== TG 18:1_36:5 ==

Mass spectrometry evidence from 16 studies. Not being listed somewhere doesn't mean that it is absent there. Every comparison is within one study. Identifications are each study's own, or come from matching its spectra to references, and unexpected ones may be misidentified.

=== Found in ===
  blood plasma (Homo sapiens): 4 studies
  liver (Mus musculus): 2 studies
  blood serum (Bos taurus): 1 study
  blood serum (Homo sapiens): 1 study
  umbilical cord blood plasma (Homo sapiens): 1 study
  feces (Homo sapiens): 1 study
  A549 cells (Homo sapiens): 1 study
  liver tumor (Mus musculus): 1 study
  blood plasma (Mus musculus): 1 study
  white adipose tissue (Myotis lucifugus): 1 study
  liver (Rattus norvegicus): 1 study

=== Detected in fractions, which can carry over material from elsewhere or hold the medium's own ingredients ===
  SH-SY5Y cells, endolysosomes (Homo sapiens): 1 study

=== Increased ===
  long-chain triglyceride ketogenic diet vs control diet — plasma of mice bearing A375 human melanoma xenografts — 2.3x (n=11)
  LCT-MCT ketogenic diet vs control diet — plasma of mice bearing A375 human melanoma xenografts — 1.9x (n=10)
  long-chain triglyceride ketogenic diet vs control diet — plasma of mice bearing WM3000 human melanoma xenografts — 3.5x (n=12)
  LCT-MCT ketogenic diet vs control diet — plasma of mice bearing WM3000 human melanoma xenografts — 3.4x (n=12); this study has 3 more such comparisons
  TLR2 ligand (48 h) vs no ligand, both preloaded with acetylated LDL — bone marrow-derived macrophages from male C57BL/6J mice — 2.1x (n=4)
  TLR3 ligand (48 h) vs no ligand, both preloaded with acetylated LDL — bone marrow-derived macrophages from male C57BL/6J mice — 6.4x (n=4)
  TLR4 ligand (48 h) vs no ligand, both preloaded with acetylated LDL — bone marrow-derived macrophages from male C57BL/6J mice — 19x (n=4)
  TLR7 ligand (48 h) vs no ligand, both preloaded with acetylated LDL — bone marrow-derived macrophages from male C57BL/6J mice — 13x (n=4)
  TLR9 ligand (48 h) vs no ligand, both preloaded with acetylated LDL — bone marrow-derived macrophages from male C57BL/6J mice — 2.5x (n=4)
  TLR3 ligand (48 h) vs untreated — bone marrow-derived macrophages differentiated in culture from C57BL/6J mice — 17x (n=4)
  TLR4 ligand (48 h) vs untreated — bone marrow-derived macrophages differentiated in culture from C57BL/6J mice — 7.7x (n=4)
  TLR7 ligand (48 h) vs untreated — bone marrow-derived macrophages differentiated in culture from C57BL/6J mice — 3.3x (n=4)
  high fat diet vs control diet, both PBS injected — liver of adult male C57BL/6N mice — 3.1x (n=4)